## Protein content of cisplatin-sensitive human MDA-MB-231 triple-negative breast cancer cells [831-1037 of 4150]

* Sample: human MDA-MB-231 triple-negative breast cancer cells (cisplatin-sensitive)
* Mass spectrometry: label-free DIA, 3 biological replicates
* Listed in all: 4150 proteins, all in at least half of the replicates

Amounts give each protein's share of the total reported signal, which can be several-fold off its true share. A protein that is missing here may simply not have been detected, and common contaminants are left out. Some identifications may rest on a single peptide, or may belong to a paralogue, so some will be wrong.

* COL1A1 Collagen alpha-1(I) chain [P02452] — 170 ppm
* UMPS Uridine 5'-monophosphate synthase [P11172] — 170 ppm
* ATXN2L Ataxin-2-like protein [Q8WWM7] — 170 ppm
* PRMT5 Protein arginine N-methyltransferase 5 [O14744] — 170 ppm
* AHCYL1 S-adenosylhomocysteine hydrolase-like protein 1 [O43865] — 170 ppm
* TMA7 Translation machinery-associated protein 7 [Q9Y2S6] — 170 ppm
* MAGOH Protein mago nashi homolog [P61326] — 170 ppm
* AP3D1 AP-3 complex subunit delta-1 [O14617] — 170 ppm
* TMEM167A Protein kish-A [Q8TBQ9] — 170 ppm
* DPP3 Dipeptidyl peptidase 3 [Q9NY33] — 170 ppm
* EIF4E Eukaryotic translation initiation factor 4E [P06730] — 170 ppm
* HSPB8 Heat shock protein beta-8 [Q9UJY1] — 170 ppm
* HSPA1A/HSPA1B Heat shock 70 kDa protein 1A [P0DMV8] — 170 ppm
* RANGAP1 Ran GTPase-activating protein 1 [P46060] — 170 ppm
* SHMT1 Serine hydroxymethyltransferase, cytosolic [P34896] — 170 ppm
* RBM3 RNA-binding protein 3 [P98179] — 170 ppm
* MTHFD1L Monofunctional C1-tetrahydrofolate synthase, mitochondrial [Q6UB35] — 170 ppm
* HTRA2 Serine protease HTRA2, mitochondrial [O43464] — 170 ppm
* SNRPF Small nuclear ribonucleoprotein F [P62306] — 170 ppm
* PPID Peptidyl-prolyl cis-trans isomerase D [Q08752] — 170 ppm
* PAFAH1B3 Platelet-activating factor acetylhydrolase IB subunit alpha1 [Q15102] — 170 ppm
* SAMM50 Sorting and assembly machinery component 50 homolog [Q9Y512] — 170 ppm
* SNRNP200 U5 small nuclear ribonucleoprotein 200 kDa helicase [O75643] — 170 ppm
* REXO2 Oligoribonuclease, mitochondrial [Q9Y3B8] — 170 ppm
* PFDN2 Prefoldin subunit 2 [Q9UHV9] — 170 ppm
* HYOU1 Hypoxia up-regulated protein 1 [Q9Y4L1] — 170 ppm
* GMFB Glia maturation factor beta [P60983] — 170 ppm
* ATP1B3 Sodium/potassium-transporting ATPase subunit beta-3 [P54709] — 170 ppm
* ANXA7 Annexin A7 [P20073] — 170 ppm
* CYFIP1 Cytoplasmic FMR1-interacting protein 1 [Q7L576] — 170 ppm
* SF1 Splicing factor 1 [Q15637] — 170 ppm
* NONO Non-POU domain-containing octamer-binding protein [Q15233] — 170 ppm
* LSM6 U6 snRNA-associated Sm-like protein LSm6 [P62312] — 170 ppm
* MESD LRP chaperone MESD [Q14696] — 160 ppm
* GLRX5 Glutaredoxin-related protein 5, mitochondrial [Q86SX6] — 160 ppm
* ACLY ATP-citrate synthase [P53396] — 160 ppm
* HNRNPR Heterogeneous nuclear ribonucleoprotein R [O43390] — 160 ppm
* DRG2 Developmentally-regulated GTP-binding protein 2 [P55039] — 160 ppm
* PSMC5 26S proteasome regulatory subunit 8 [P62195] — 160 ppm
* PGRMC2 Membrane-associated progesterone receptor component 2 [O15173] — 160 ppm
* DSTN Destrin [P60981] — 160 ppm
* DDX54 ATP-dependent RNA helicase DDX54 [Q8TDD1] — 160 ppm
* PRPSAP1 Phosphoribosyl pyrophosphate synthase-associated protein 1 [Q14558] — 160 ppm
* PGM2 Phosphopentomutase [Q96G03] — 160 ppm
* PES1 Pescadillo homolog [O00541] — 160 ppm
* SEC62 Translocation protein SEC62 [Q99442] — 160 ppm
* XPNPEP1 Xaa-Pro aminopeptidase 1 [Q9NQW7] — 160 ppm
* MATR3 Matrin-3 [P43243] — 160 ppm
* PRPF8 Pre-mRNA-processing-splicing factor 8 [Q6P2Q9] — 160 ppm
* HMGB3 High mobility group protein B3 [O15347] — 160 ppm
* VPS29 Vacuolar protein sorting-associated protein 29 [Q9UBQ0] — 160 ppm
* PSMD8 26S proteasome non-ATPase regulatory subunit 8 [P48556] — 160 ppm
* BLMH Bleomycin hydrolase [Q13867] — 160 ppm
* DNAJC3 DnaJ homolog subfamily C member 3 [Q13217] — 160 ppm
* PNN Pinin [Q9H307] — 160 ppm
* DNAJB11 DnaJ homolog subfamily B member 11 [Q9UBS4] — 160 ppm
* CDC5L Cell division cycle 5-like protein [Q99459] — 160 ppm
* COPZ1 Coatomer subunit zeta-1 [P61923] — 160 ppm
* CHD4 Chromodomain-helicase-DNA-binding protein 4 [Q14839] — 160 ppm
* DNAJB1 DnaJ homolog subfamily B member 1 [P25685] — 160 ppm
* PRPF38B Pre-mRNA-splicing factor 38B [Q5VTL8] — 160 ppm
* PLOD1 Procollagen-lysine,2-oxoglutarate 5-dioxygenase 1 [Q02809] — 160 ppm
* NDUFS1 NADH-ubiquinone oxidoreductase 75 kDa subunit, mitochondrial [P28331] — 160 ppm
* NEDD8 Ubiquitin-like protein NEDD8 [Q15843] — 160 ppm
* USO1 General vesicular transport factor p115 [O60763] — 160 ppm
* HMGA2 High mobility group protein HMGI-C [P52926] — 160 ppm
* PDCD5 Programmed cell death protein 5 [O14737] — 160 ppm
* COPS4 COP9 signalosome complex subunit 4 [Q9BT78] — 160 ppm
* ERO1A ERO1-like protein alpha [Q96HE7] — 160 ppm
* EXOSC6 Exosome complex component MTR3 [Q5RKV6] — 160 ppm
* TMOD3 Tropomodulin-3 [Q9NYL9] — 160 ppm
* PRAF2 PRA1 family protein 2 [O60831] — 160 ppm
* ARPP19 cAMP-regulated phosphoprotein 19 [P56211] — 160 ppm
* TPP1 Tripeptidyl-peptidase 1 [O14773] — 160 ppm
* MTCH2 Mitochondrial carrier homolog 2 [Q9Y6C9] — 160 ppm
* PUF60 Poly(U)-binding-splicing factor PUF60 [Q9UHX1] — 160 ppm
* SEPTIN9 Septin-9 [Q9UHD8] — 160 ppm
* ZPR1 Zinc finger protein ZPR1 [O75312] — 160 ppm
* PARP1 Poly [ADP-ribose] polymerase 1 [P09874] — 160 ppm
* PSIP1 PC4 and SFRS1-interacting protein [O75475] — 160 ppm
* SGPL1 Sphingosine-1-phosphate lyase 1 [O95470] — 160 ppm
* CISD1 CDGSH iron-sulfur domain-containing protein 1 [Q9NZ45] — 160 ppm
* ALDOC Fructose-bisphosphate aldolase C [P09972] — 160 ppm
* CLIP1 CAP-Gly domain-containing linker protein 1 [P30622] — 160 ppm
* KPNA4 Importin subunit alpha-3 [O00629] — 150 ppm
* GLS Glutaminase kidney isoform, mitochondrial [O94925] — 150 ppm
* MAP2K1 Dual specificity mitogen-activated protein kinase kinase 1 [Q02750] — 150 ppm
* IPO4 Importin-4 [Q8TEX9] — 150 ppm
* FBLN2 Fibulin-2 [P98095] — 150 ppm
* NSUN2 RNA cytosine C(5)-methyltransferase NSUN2 [Q08J23] — 150 ppm
* HK2 Hexokinase-2 [P52789] — 150 ppm
* BAZ1B Tyrosine-protein kinase BAZ1B [Q9UIG0] — 150 ppm
* GNAI3 Guanine nucleotide-binding protein G(i) subunit alpha-3 [P08754] — 150 ppm
* ETFA Electron transfer flavoprotein subunit alpha, mitochondrial [P13804] — 150 ppm
* SLC25A12 Electrogenic aspartate/glutamate antiporter SLC25A12, mitochondrial [O75746] — 150 ppm
* POLR2A DNA-directed RNA polymerase II subunit RPB1 [P24928] — 150 ppm
* FIS1 Mitochondrial fission 1 protein [Q9Y3D6] — 150 ppm
* EBNA1BP2 Probable rRNA-processing protein EBP2 [Q99848] — 150 ppm
* FAR1 Fatty acyl-CoA reductase 1 [Q8WVX9] — 150 ppm
* UBA2 SUMO-activating enzyme subunit 2 [Q9UBT2] — 150 ppm
* EDF1 Endothelial differentiation-related factor 1 [O60869] — 150 ppm
* LDHB L-lactate dehydrogenase B chain [P07195] — 150 ppm
* AKR1E2 1,5-anhydro-D-fructose reductase [Q96JD6] — 150 ppm
* MAPRE1 Microtubule-associated protein RP/EB family member 1 [Q15691] — 150 ppm
* SSR4 Translocon-associated protein subunit delta [P51571] — 150 ppm
* PRKACA cAMP-dependent protein kinase catalytic subunit alpha [P17612] — 150 ppm
* PPP3CA Protein phosphatase 3 catalytic subunit alpha [Q08209] — 150 ppm
* KPNA7 Importin subunit alpha-8 [A9QM74] — 150 ppm
* HMGA1 High mobility group protein HMG-I/HMG-Y [P17096] — 150 ppm
* AP2S1 AP-2 complex subunit sigma [P53680] — 150 ppm
* RPS24 Small ribosomal subunit protein eS24 [P62847] — 150 ppm
* PTGFRN Prostaglandin F2 receptor negative regulator [Q9P2B2] — 150 ppm
* STOML2 Stomatin-like protein 2, mitochondrial [Q9UJZ1] — 150 ppm
* DYNC1LI1 Cytoplasmic dynein 1 light intermediate chain 1 [Q9Y6G9] — 150 ppm
* VKORC1 Vitamin K epoxide reductase complex subunit 1 [Q9BQB6] — 150 ppm
* SEC23IP SEC23-interacting protein [Q9Y6Y8] — 150 ppm
* TTLL12 Tubulin--tyrosine ligase-like protein 12 [Q14166] — 150 ppm
* SPAG9 C-Jun-amino-terminal kinase-interacting protein 4 [O60271] — 150 ppm
* GFAP Glial fibrillary acidic protein [P14136] — 150 ppm
* SPTAN1 Spectrin alpha chain, non-erythrocytic 1 [Q13813] — 150 ppm
* TXNRD1 Thioredoxin reductase 1, cytoplasmic [Q16881] — 150 ppm
* RAB18 Ras-related protein Rab-18 [Q9NP72] — 150 ppm
* NUMA1 Nuclear mitotic apparatus protein 1 [Q14980] — 150 ppm
* HARS1 Histidine--tRNA ligase, cytoplasmic [P12081] — 150 ppm
* KPNA6 Importin subunit alpha-7 [O60684] — 150 ppm
* ADSL Adenylosuccinate lyase [P30566] — 150 ppm
* UTP18 U3 small nucleolar RNA-associated protein 18 homolog [Q9Y5J1] — 150 ppm
* TPD52L2 Tumor protein D54 [O43399] — 150 ppm
* TRA2B Transformer-2 protein homolog beta [P62995] — 140 ppm
* CFL2 Cofilin-2 [Q9Y281] — 140 ppm
* DDX19A ATP-dependent RNA helicase DDX19A [Q9NUU7] — 140 ppm
* GLOD4 Glyoxalase domain-containing protein 4 [Q9HC38] — 140 ppm
* ERGIC1 Endoplasmic reticulum-Golgi intermediate compartment protein 1 [Q969X5] — 140 ppm
* PFDN6 Prefoldin subunit 6 [O15212] — 140 ppm
* IMPA1 Inositol monophosphatase 1 [P29218] — 140 ppm
* IGF2BP2 Insulin-like growth factor 2 mRNA-binding protein 2 [Q9Y6M1] — 140 ppm
* SF3B6 Splicing factor 3B subunit 6 [Q9Y3B4] — 140 ppm
* PPP4C Serine/threonine-protein phosphatase 4 catalytic subunit [P60510] — 140 ppm
* GNG5 Guanine nucleotide-binding protein G(I)/G(S)/G(O) subunit gamma-5 [P63218] — 140 ppm
* ACOT7 Cytosolic acyl coenzyme A thioester hydrolase [O00154] — 140 ppm
* GTPBP4 GTP-binding protein 4 [Q9BZE4] — 140 ppm
* ZNF706 Zinc finger protein 706 [Q9Y5V0] — 140 ppm
* PAK2 Serine/threonine-protein kinase PAK 2 [Q13177] — 140 ppm
* ACACA Acetyl-CoA carboxylase 1 [Q13085] — 140 ppm
* SRPK1 SRSF protein kinase 1 [Q96SB4] — 140 ppm
* UBTF Nucleolar transcription factor 1 [P17480] — 140 ppm
* ABCF1 ATP-binding cassette sub-family F member 1 [Q8NE71] — 140 ppm
* THRAP3 Thyroid hormone receptor-associated protein 3 [Q9Y2W1] — 140 ppm
* NAA50 N-alpha-acetyltransferase 50 [Q9GZZ1] — 140 ppm
* CPNE3 Copine-3 [O75131] — 140 ppm
* AVIL Advillin [O75366] — 140 ppm
* ATP6V1E1 V-type proton ATPase subunit E 1 [P36543] — 140 ppm
* SH3GL1 Endophilin-A2 [Q99961] — 140 ppm
* EIF3M Eukaryotic translation initiation factor 3 subunit M [Q7L2H7] — 140 ppm
* HAUS8 HAUS augmin-like complex subunit 8 [Q9BT25] — 140 ppm
* SLK STE20-like serine/threonine-protein kinase [Q9H2G2] — 140 ppm
* CNPY2 Protein canopy homolog 2 [Q9Y2B0] — 140 ppm
* TIAL1 Nucleolysin TIAR [Q01085] — 140 ppm
* PPM1G Protein phosphatase 1G [O15355] — 140 ppm
* EIF6 Eukaryotic translation initiation factor 6 [P56537] — 140 ppm
* H2AC4/H2AC25 Histone H2A type 1-B/E [P04908] — 140 ppm
* PACSIN2 Protein kinase C and casein kinase substrate in neurons protein 2 [Q9UNF0] — 140 ppm
* MAT2A S-adenosylmethionine synthase isoform type-2 [P31153] — 140 ppm
* MAPK1 Mitogen-activated protein kinase 1 [P28482] — 140 ppm
* PAFAH1B2 Platelet-activating factor acetylhydrolase IB subunit alpha2 [P68402] — 140 ppm
* NAPA Alpha-soluble NSF attachment protein [P54920] — 140 ppm
* XPOT Exportin-T [O43592] — 140 ppm
* YTHDF3 YTH domain-containing family protein 3 [Q7Z739] — 140 ppm
* ENO3 Beta-enolase [P13929] — 140 ppm
* UBE2E2 Ubiquitin-conjugating enzyme E2 E2 [Q96LR5] — 140 ppm
* ELOC Elongin-C [Q15369] — 140 ppm
* PPP1R7 Protein phosphatase 1 regulatory subunit 7 [Q15435] — 130 ppm
* POLR2E DNA-directed RNA polymerases I, II, and III subunit RPABC1 [P19388] — 130 ppm
* CEPT1 Choline/ethanolaminephosphotransferase 1 [Q9Y6K0] — 130 ppm
* RPA1 Replication protein A 70 kDa DNA-binding subunit [P27694] — 130 ppm
* PABPN1 Polyadenylate-binding protein 2 [Q86U42] — 130 ppm
* GMPS GMP synthase [glutamine-hydrolyzing] [P49915] — 130 ppm
* ARGLU1 Arginine and glutamate-rich protein 1 [Q9NWB6] — 130 ppm
* UBAP2L Ubiquitin-associated protein 2-like [Q14157] — 130 ppm
* ANP32D/ANP32A Acidic leucine-rich nuclear phosphoprotein 32 family member D [O95626] — 130 ppm
* NDUFA12 NADH dehydrogenase [ubiquinone] 1 alpha subcomplex subunit 12 [Q9UI09] — 130 ppm
* SEC13 Protein SEC13 homolog [P55735] — 130 ppm
* UCHL3 Ubiquitin carboxyl-terminal hydrolase isozyme L3 [P15374] — 130 ppm
* PLPBP Pyridoxal phosphate homeostasis protein [O94903] — 130 ppm
* SON Protein SON [P18583] — 130 ppm
* SF3A1 Splicing factor 3A subunit 1 [Q15459] — 130 ppm
* UBXN1 UBX domain-containing protein 1 [Q04323] — 130 ppm
* PMM2 Phosphomannomutase 2 [O15305] — 130 ppm
* RPS29 Small ribosomal subunit protein uS14 [P62273] — 130 ppm
* AK3 GTP:AMP phosphotransferase AK3, mitochondrial [Q9UIJ7] — 130 ppm
* NFIA Nuclear factor 1 A-type [Q12857] — 130 ppm
* NSF Vesicle-fusing ATPase [P46459] — 130 ppm
* PYCR3 Pyrroline-5-carboxylate reductase 3 [Q53H96] — 130 ppm
* SLC25A11 Mitochondrial 2-oxoglutarate/malate carrier protein [Q02978] — 130 ppm
* ASF1A Histone chaperone ASF1A [Q9Y294] — 130 ppm
* RHOG Rho-related GTP-binding protein RhoG [P84095] — 130 ppm
* OSTF1 Osteoclast-stimulating factor 1 [Q92882] — 130 ppm
* TXNDC5 Thioredoxin domain-containing protein 5 [Q8NBS9] — 130 ppm
* SGO2 Shugoshin 2 [Q562F6] — 130 ppm
* GDI1 Rab GDP dissociation inhibitor alpha [P31150] — 130 ppm
* DDX39A ATP-dependent RNA helicase DDX39A [O00148] — 130 ppm
* MOGS Mannosyl-oligosaccharide glucosidase [Q13724] — 130 ppm
* QKI KH domain-containing RNA-binding protein QKI [Q96PU8] — 130 ppm
* HM13 Signal peptide peptidase [Q8TCT9] — 130 ppm
* UCHL5 Ubiquitin carboxyl-terminal hydrolase isozyme L5 [Q9Y5K5] — 130 ppm
* PMP2/FABP3 Myelin P2 protein [P02689] — 130 ppm
* P4HA1 Prolyl 4-hydroxylase subunit alpha-1 [P13674] — 130 ppm